Title: Zswim3 (Zinc finger SWIM domain-containing protein 3) in Mus musculus [Q8CFL8]

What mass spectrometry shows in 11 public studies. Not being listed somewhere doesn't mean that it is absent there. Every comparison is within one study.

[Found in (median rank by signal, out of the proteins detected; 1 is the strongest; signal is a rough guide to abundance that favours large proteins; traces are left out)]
- MII oocytes	no. 1600 of 5200 (3 studies, 1200 to 2600)
- late 1-cell embryo	no. 2300 of 5200 (2 studies, 1500 to 3200)
- 1-cell embryo	no. 1700 of 2500 (1 study)
- splenic red pulp macrophages	no. 4200 of 6400 (1 study)
- peritoneal macrophages	no. 4400 of 6800 (1 study)
- spermatogonia	no. 4900 of 7300 (1 study)
- MIN6 cells	no. 5400 of 8300 (1 study)

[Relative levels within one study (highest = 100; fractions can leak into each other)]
- MII oocytes 100, late 1-cell embryo 73, late 2-cell embryo 28

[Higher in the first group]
- chromatin purified by SPACE from 46C mouse embryonic stem cells; 2i + LIF medium vs serum + LIF medium: 3.5× (n=2)

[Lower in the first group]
- cultured early preimplantation embryos of mice; untreated culture for 12 h vs 0 h: 2× (n=2)
- mouse embryonic stem cells (E14TG2a) differentiated towards epiblast-like cells; 48 h of epiblast-like cell induction vs untreated: 3× (n=4)
- mouse Hepa1-6 hepatoma cells; 6-AN/Cys@ZIF-8 (24 h) vs untreated: quantified only in control (n=4)
- late 2-cell embryos of B6D2F1 mice vs late 1-cell embryos of B6D2F1 mice; late 2-cell embryos vs late 1-cell embryos: 2.6× (n=2)
- mouse oocytes and preimplantation embryos; late 2-cell embryo vs late 1-cell embryo: 2.9× (n=3)

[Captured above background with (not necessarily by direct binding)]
- nuclear extracts of mouse embryonic stem cells incubated with beads; Klf2 pull-down vs control pull-down: 3.3× (n=2, technical repeats)
- streptavidin pull-downs after antibody-targeted ProtA-Turbo biotinylation in mouse embryonic stem cells; H3K9me3-targeted ProtA-Turbo vs IgG-targeted control, in Suv39h wild-type cells: quantified only in WT H3K9me3 (n=2)
- streptavidin pull-downs after antibody-targeted ProtA-Turbo biotinylation in mouse embryonic stem cells; H3K9me3-targeted ProtA-Turbo vs IgG-targeted control, in Suv39h1/2 double knockout cells: quantified only in KO H3K9me3 (n=3)